## MIF4G domain-containing protein (smg-3), Caenorhabditis elegans

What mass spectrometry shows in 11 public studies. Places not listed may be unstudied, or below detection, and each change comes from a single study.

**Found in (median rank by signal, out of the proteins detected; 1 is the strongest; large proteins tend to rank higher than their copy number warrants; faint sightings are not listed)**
- embryo [no. 1200 of 1900 (1 study)]
- whole animal [no. 2200 of 6000 (1 study)]
- gonad [no. 1500 of 2700 (1 study)]
- young adult [no. 2700 of 5200 (2 studies, 2100 to 3300)]
- whole organism [no. 2900 of 5100 (3 studies, 2700 to 3400)]

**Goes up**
- day 5 vs day 1 of adulthood, wild type [whole adult C. elegans worms]: 2.5× (n=4)

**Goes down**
- added Sip1 vs no added chaperone [insoluble fraction of lysate from non-synchronized hsp-17 deletion Caenorhabditis elegans heated at 37 °C]: 2.3× (n=4)

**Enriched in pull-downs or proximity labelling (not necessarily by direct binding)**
- TurboID::NPP-14 pull-down vs TurboID::PIE-1 3'UTR control [TurboID proximity-labelling pull-downs from adult Caenorhabditis elegans]: 2.6× (n=3)